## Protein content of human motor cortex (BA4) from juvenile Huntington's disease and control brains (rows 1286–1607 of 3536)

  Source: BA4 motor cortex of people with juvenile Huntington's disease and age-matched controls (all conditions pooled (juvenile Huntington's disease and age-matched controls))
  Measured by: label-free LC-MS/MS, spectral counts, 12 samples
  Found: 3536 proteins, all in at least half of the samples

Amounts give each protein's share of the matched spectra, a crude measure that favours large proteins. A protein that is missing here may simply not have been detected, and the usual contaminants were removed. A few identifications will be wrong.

  ATP5F1D [P30049]; 0.019%
  LRRC40 [Q9H9A6]; 0.019%
  GPM6B [B7Z613]; 0.019%
  SEC14L2 [O76054]; 0.019%
  ADAM23 [O75077]; 0.019%
  GSTK1 [Q9Y2Q3]; 0.019%
  CDS2 [O95674]; 0.019%
  FSD1 [Q9BTV5]; 0.019%
  VPS52 [Q8N1B4]; 0.019%
  WDR13 [Q9H1Z4]; 0.019%
  EIF3B [P55884]; 0.019%
  GABRB3 [P28472]; 0.019%
  MTARC2 [Q969Z3]; 0.019%
  PTGES2 [Q9H7Z7]; 0.019%
  PCBP2 [Q15366]; 0.019%
  RPL28 [P46779]; 0.019%
  PURB [Q96QR8]; 0.019%
  AMPD2 [Q01433]; 0.019%
  NECAB2 [Q7Z6G3]; 0.019%
  CALB2 [P22676]; 0.019%
  FKBP2 [P26885]; 0.019%
  VCPIP1 [Q96JH7]; 0.019%
  TXNRD1 [Q16881]; 0.019%
  UBAP2L [Q14157]; 0.019%
  GNPDA1 [P46926]; 0.019%
  PAK2 [Q13177]; 0.019%
  CUL4B [Q13620]; 0.019%
  GMPS [P49915]; 0.019%
  PPA2 [Q9H2U2]; 0.019%
  FBXL16 [Q8N461]; 0.019%
  RMDN3 [Q96TC7]; 0.019%
  ROGDI [Q9GZN7]; 0.019%
  COPS6 [Q7L5N1]; 0.019%
  COPS5 [Q92905]; 0.019%
  GRM5 [P41594]; 0.019%
  KPNA4 [O00629]; 0.019%
  NID1 [P14543]; 0.019%
  RAB5C [P51148]; 0.019%
  RPN2 [P04844]; 0.019%
  GGCT [O75223]; 0.019%
  CAMKK2 [Q96RR4]; 0.019%
  ASTN1 [O14525]; 0.019%
  SERPINA3 [P01011]; 0.019%, found in 11 of 12
  BRK1 [Q8WUW1]; 0.019%
  RPS18 [P62269]; 0.019%
  TRAP1 [Q12931]; 0.019%
  ALDH7A1 [P49419]; 0.019%
  PPIF [P30405]; 0.019%
  OSBP [P22059]; 0.019%
  HNRNPH1 [P31943]; 0.018%
  PCYOX1 [Q9UHG3]; 0.018%, found in 11 of 12
  BRSK2 [Q8IWQ3]; 0.018%
  SERPINE2 [P07093]; 0.018%
  CYRIA [Q9H0Q0]; 0.018%
  VTA1 [Q9NP79]; 0.018%
  SH3BGRL3 [Q5T123]; 0.018%
  HAPLN4 [Q86UW8]; 0.018%
  TBCA [O75347]; 0.018%
  PRPF19 [Q9UMS4]; 0.018%
  PA2G4 [Q9UQ80]; 0.018%
  HARS1 [P12081]; 0.018%
  MAP4 [F8W9U4]; 0.018%
  TTC7B [Q86TV6]; 0.018%
  GRPEL1 [Q9HAV7]; 0.018%
  EIF4G3 [A0A0U1RQK7]; 0.018%
  POR [P16435]; 0.018%
  GUCY1A2 [P33402]; 0.018%
  MECP2 [P51608]; 0.018%
  BCKDHA [P12694]; 0.018%
  PTPRA [P18433]; 0.018%
  TMSB4X [P62328]; 0.018%
  PSMD12 [O00232]; 0.018%
  ACOX1 [Q15067]; 0.018%
  TSC2 [P49815]; 0.018%
  FN1 [P02751]; 0.018%
  RPS6KA2 [F2Z2J1]; 0.018%
  RAB11FIP5 [A0A1B0GTL5]; 0.018%
  RAB5B [P61020]; 0.018%
  NRBP1 [Q9UHY1]; 0.018%
  IGLL5 [B9A064]; 0.018%
  GANAB [Q14697]; 0.018%
  NUMA1 [Q14980]; 0.018%
  GNG12 [Q9UBI6]; 0.018%
  KGD4 [P82909]; 0.018%
  NDUFC2 [O95298]; 0.018%
  CALD1 [Q05682]; 0.018%
  BAG6 [P46379]; 0.018%
  CA4 [P22748]; 0.018%
  HNRNPH3 [P31942]; 0.018%
  VPS50 [Q96JG6]; 0.018%
  FUBP1 [Q96AE4]; 0.018%
  TKT [P29401]; 0.018%
  RPS11 [P62280]; 0.018%
  GLRX5 [Q86SX6]; 0.018%
  PCYT2 [Q99447]; 0.018%
  FN3K [Q9H479]; 0.018%
  RPS5 [P46782]; 0.018%
  PGP [A6NDG6]; 0.018%
  SRSF3 [P84103]; 0.018%
  TIMM50 [Q3ZCQ8]; 0.018%
  ITSN1 [Q15811]; 0.018%
  GNB4 [Q9HAV0]; 0.018%
  SGTB [Q96EQ0]; 0.018%
  ABI1 [Q8IZP0]; 0.018%
  AP3M2 [P53677]; 0.018%
  TMEM65 [Q6PI78]; 0.018%
  GABRA1 [P14867]; 0.018%
  RPS13 [P62277]; 0.018%
  PHACTR1 [Q9C0D0]; 0.018%
  PCDH9 [Q9HC56]; 0.018%
  WNK1 [Q9H4A3]; 0.018%
  BCAS3 [Q9H6U6]; 0.017%
  SCAMP3 [O14828]; 0.017%
  BAG3 [O95817]; 0.017%
  ACSS1 [Q9NUB1]; 0.017%
  CORO7-PAM16 [A0A0A6YYL4]; 0.017%
  AGT [P01019]; 0.017%
  FAHD1 [Q6P587]; 0.017%
  PMP2 [P02689]; 0.017%, found in 11 of 12
  TTC1 [Q99614]; 0.017%
  NAE1 [Q13564]; 0.017%
  PPP2R5E [Q16537]; 0.017%
  COL18A1 [P39060]; 0.017%
  LRRC57 [Q8N9N7]; 0.017%
  CAVIN1 [Q6NZI2]; 0.017%
  NDUFB11 [Q9NX14]; 0.017%
  SPTAN1 [A0A0D9SF54]; 0.017%
  MICAL3 [Q7RTP6]; 0.017%
  RFTN1 [Q14699]; 0.017%
  SERBP1 [Q8NC51]; 0.017%
  CD200 [P41217]; 0.017%
  STRN [O43815]; 0.017%
  GRK2 [P25098]; 0.017%
  MTCH1 [Q9NZJ7]; 0.017%
  CRK [P46108]; 0.017%
  TMT1A [Q9H8H3]; 0.017%
  MTX1 [Q13505]; 0.017%
  RBMX [P38159]; 0.017%
  OSBPL1A [Q9BXW6]; 0.017%
  ASAH1 [Q13510]; 0.017%
  GABBR2 [O75899]; 0.017%
  FHL1 [Q5JXI8]; 0.017%
  VAMP1 [P23763]; 0.017%
  GPS1 [Q13098]; 0.017%
  PMPCA [Q10713]; 0.017%
  APOL2 [J3KQL8]; 0.017%
  NEDD8 [Q15843]; 0.017%
  SLIRP [Q9GZT3]; 0.017%
  PRNP [P04156]; 0.017%
  ARL8A [Q96BM9]; 0.017%
  EFR3B [Q9Y2G0]; 0.017%
  CD59 [P13987]; 0.017%
  MVP [Q14764]; 0.017%
  PITPNB [P48739]; 0.017%
  NRBP2 [Q9NSY0]; 0.017%
  KIF5C [O60282]; 0.017%
  ZYX [Q15942]; 0.017%
  PSMA4 [P25789]; 0.017%
  RIMBP2 [O15034]; 0.017%
  DLGAP3 [O95886]; 0.017%
  SNX4 [O95219]; 0.017%
  UBE2K [P61086]; 0.017%
  HIP1R [O75146]; 0.017%
  DLGAP1 [O14490]; 0.017%
  PKP4 [Q99569]; 0.017%
  EXOC3 [O60645]; 0.016%
  RASAL1 [O95294]; 0.016%
  CAB39L [Q9H9S4]; 0.016%
  IGHG2 [P01859]; 0.016%
  NCK2 [O43639]; 0.016%
  PDE1A [P54750]; 0.016%
  GART [P22102]; 0.016%
  TMX3 [Q96JJ7]; 0.016%
  NT5E [P21589]; 0.016%
  B4DLN1 – cDNA FLJ60124, highly similar to Mitochondrial dicarboxylate carrier; 0.016%
  MRAS [O14807]; 0.016%
  KHDRBS1 [Q07666]; 0.016%
  PLPBP [O94903]; 0.016%
  C2CD5 [Q86YS7]; 0.016%
  OXSR1 [O95747]; 0.016%
  PLCB1 [Q9NQ66]; 0.016%
  NUMBL [Q9Y6R0]; 0.016%
  ATOX1 [O00244]; 0.016%
  CP [P00450]; 0.016%
  FYN [P06241]; 0.016%
  ACYP2 [P14621]; 0.016%
  RPLP1 [P05386]; 0.016%
  ABHD16A [O95870]; 0.016%
  RPS7 [P62081]; 0.016%
  SEC22B [O75396]; 0.016%
  ELMO1 [Q92556]; 0.016%
  IST1 [P53990]; 0.016%
  SNX27 [Q96L92]; 0.016%
  IGHA1 [P01876]; 0.016%
  SLC27A4 [Q6P1M0]; 0.016%
  BCR [P11274]; 0.016%
  PANK4 [Q9NVE7]; 0.016%
  SLC6A1 [P30531]; 0.016%
  CNN3 [Q15417]; 0.016%
  TRIM28 [Q13263]; 0.016%
  ENSA [O43768]; 0.016%
  LGALS3BP [Q08380]; 0.016%
  RABGGTA [Q92696]; 0.016%
  SRPK2 [P78362]; 0.016%
  DIRAS1 [O95057]; 0.016%
  ATP9A [O75110]; 0.016%
  CAMSAP3 [Q9P1Y5]; 0.016%
  FAM171B [Q6P995]; 0.016%
  ERLIN2 [O94905]; 0.016%
  AFDN [P55196]; 0.016%
  NRGN [Q92686]; 0.015%
  PACSIN2 [Q9UNF0]; 0.015%
  SLC30A3 [Q99726]; 0.015%
  NPLOC4 [Q8TAT6]; 0.015%
  LARP1 [Q6PKG0]; 0.015%
  GATM [P50440]; 0.015%
  GRIN2B [Q13224]; 0.015%
  ATG7 [O95352]; 0.015%
  STXBP3 [O00186]; 0.015%
  HCN2 [Q9UL51]; 0.015%
  NDUFA3 [O95167]; 0.015%
  COPB1 [P53618]; 0.015%
  STAT1 [P42224]; 0.015%
  PHPT1 [Q9NRX4]; 0.015%
  MBOAT7 [Q96N66]; 0.015%
  CAPRIN1 [Q14444]; 0.015%
  RTRAF [Q9Y224]; 0.015%
  ECHDC1 [Q9NTX5]; 0.015%
  MAGI2 [Q86UL8]; 0.015%
  DENR [O43583]; 0.015%
  PDK3 [Q15120]; 0.015%
  TIPRL [O75663]; 0.015%
  PSPC1 [Q8WXF1]; 0.015%
  TFAM [Q00059]; 0.015%
  SORD [Q00796]; 0.015%
  DCTN3 [O75935]; 0.015%
  SRSF2 [Q01130]; 0.015%
  TXNRD2 [Q9NNW7]; 0.015%
  NPTXR [O95502]; 0.015%
  COL4A1 [P02462]; 0.015%
  PGRMC2 [O15173]; 0.015%
  MBLAC2 [Q68D91]; 0.015%
  KIAA1549L [Q6ZVL6]; 0.015%
  MLF2 [Q15773]; 0.015%
  FIS1 [Q9Y3D6]; 0.015%
  EPS15 [P42566]; 0.015%
  SAR1A [Q9NR31]; 0.015%
  NANS [Q9NR45]; 0.015%
  GUK1 [Q16774]; 0.015%
  PPP1R14A [Q96A00]; 0.015%
  RO60 [P10155]; 0.015%
  ETF1 [P62495]; 0.015%
  COPB2 [P35606]; 0.015%
  STK24 [B4DR80]; 0.015%
  OCIAD1 [Q9NX40]; 0.015%
  ZC2HC1A [Q96GY0]; 0.015%
  SYT2 [Q8N9I0]; 0.015%
  TOMM22 [Q9NS69]; 0.015%
  ARMC10 [Q8N2F6]; 0.015%
  RPS14 [P62263]; 0.015%
  MYL6B [P14649]; 0.015%
  TCEAL6 [Q6IPX3]; 0.015%
  PTRHD1 [Q6GMV3]; 0.015%
  PSMA3 [P25788]; 0.015%
  PEPD [P12955]; 0.015%
  NUDCD3 [Q8IVD9]; 0.015%
  TSN [E9PGT1]; 0.015%, found in 11 of 12
  HECTD4 [J3KPF0]; 0.015%
  PDK2 [Q15119]; 0.015%
  ARPC5 [O15511]; 0.015%
  RPS6 [P62753]; 0.015%
  ERP44 [Q9BS26]; 0.015%
  AHCYL2 [Q96HN2]; 0.015%
  PRPSAP1 [Q14558]; 0.015%
  LIMCH1 [Q9UPQ0]; 0.014%
  APRT [P07741]; 0.014%
  ANKMY2 [Q8IV38]; 0.014%
  NIT1 [Q86X76]; 0.014%
  EXOC2 [Q96KP1]; 0.014%
  TANC2 [Q9HCD6]; 0.014%
  ITGAV [P06756]; 0.014%
  IDI1 [Q13907]; 0.014%
  PDCD5 [O14737]; 0.014%
  PDE1B [Q01064]; 0.014%
  NIF3L1 [Q9GZT8]; 0.014%
  PMPCB [O75439]; 0.014%
  COPS8 [Q99627]; 0.014%
  PICALM [Q13492]; 0.014%
  ELOB [Q15370]; 0.014%
  PGM3 [O95394]; 0.014%
  TIMM8A [O60220]; 0.014%
  FAF2 [Q96CS3]; 0.014%
  COPG1 [Q9Y678]; 0.014%
  B2M [P61769]; 0.014%
  CMBL [Q96DG6]; 0.014%
  ISOC2 [Q96AB3]; 0.014%
  GGT7 [Q9UJ14]; 0.014%
  SCG3 [Q8WXD2]; 0.014%
  STUB1 [Q9UNE7]; 0.014%
  COASY [Q13057]; 0.014%
  TBC1D24 [Q9ULP9]; 0.014%
  COL14A1 [Q05707]; 0.014%, found in 8 of 12
  PON2 [A0A0J9YXF2]; 0.014%
  DUSP3 [P51452]; 0.014%
  DNAJB6 [O75190]; 0.014%
  SNRNP70 [P08621]; 0.014%
  NEDD4L [Q96PU5]; 0.014%
  DAG1 [Q14118]; 0.014%
  RTCA [O00442]; 0.014%
  RAB21 [Q9UL25]; 0.014%
  PRMT1 [Q99873]; 0.014%
  ACP1 [P24666]; 0.014%
  SCP2 [P22307]; 0.014%
  RAB4B [P61018]; 0.014%
  EIF3M [Q7L2H7]; 0.014%
  ATP1B3 [P54709]; 0.014%
  NDUFV3 [P56181]; 0.014%
  BROX [Q5VW32]; 0.014%
  STRN3 [Q13033]; 0.014%
  ATAT1 [Q5SQI0]; 0.014%
  MLC1 [Q15049]; 0.014%
  ARPP19 [P56211]; 0.014%